Title: PITPNB – Phosphatidylinositol transfer protein beta isoform in Sus scrofa [A0A5G2QMX1]

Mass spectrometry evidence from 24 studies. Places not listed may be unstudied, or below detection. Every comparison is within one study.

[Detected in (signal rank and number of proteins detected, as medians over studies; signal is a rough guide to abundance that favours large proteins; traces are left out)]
- anterior pituitary cells; #710 of 6400 (1 study)
- peripheral blood mononuclear cells; #600 of 2800 (1 study)
- endometrium; #830 of 5100 (1 study)
- caudate nucleus; #940 of 5100 (1 study)
- cecum; #790 of 3500 (1 study)
- pancreatic ductal organoids; #1300 of 8300 (1 study)
- lung lower lobe; #830 of 3200 (1 study)
- cerebral cortex; #990 of 4600 (1 study)
- IPEC-J2 cells (Sus scrofa with Salmonella enterica); #670 of 2100 (1 study)
- lung upper lobe; #820 of 2900 (1 study)
- distal colon; #880 of 3200 (1 study)
- pancreas; #1300 of 6500 (2 studies, 1100 to 1400)
- pituitary gland; #1300 of 6400 (1 study)
- airway leukocytes; #810 of 2400 (1 study)
- jejunum; #990 of 3500 (1 study)
- kidney; #1100 of 3300 (1 study)
- liver; #1400 of 5600 (1 study)
- IPEC-J2 cells; #880 of 2000 (1 study)
- lung; #1300 of 4200 (2 studies, 770 to 1800)
- left atrium; #1500 of 5200 (1 study)
- left ventricle; #1500 of 5000 (1 study)
- jejunum; #780 of 1300 (1 study)
- right ventricle; #1500 of 5000 (1 study)
- oocytes; #900 of 1700 (1 study)
- lung; #1500 of 4600 (1 study)
- right atrium; #1600 of 5200 (1 study)
- jejunum (Sus scrofa domesticus with Porcine epidemic diarrhea virus); #790 of 1300 (1 study)
- longissimus dorsi muscle; #1600 of 5100 (1 study)
- heart left ventricle; #1700 of 3500 (1 study)
- skeletal muscle; #1600 of 3000 (1 study)
- fermented sausage (Sus scrofa with Lactococcus lactis); #1300 of 1900 (1 study)
- proximal colon; #1900 of 3500 (1 study)
- ileum; #2000 of 3300 (1 study)
- duodenum; #2300 of 3500 (1 study)

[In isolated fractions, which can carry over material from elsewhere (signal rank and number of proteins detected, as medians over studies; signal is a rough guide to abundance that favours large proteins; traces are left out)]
- seminal plasma, extracellular vesicles; #460 of 1700 (1 study)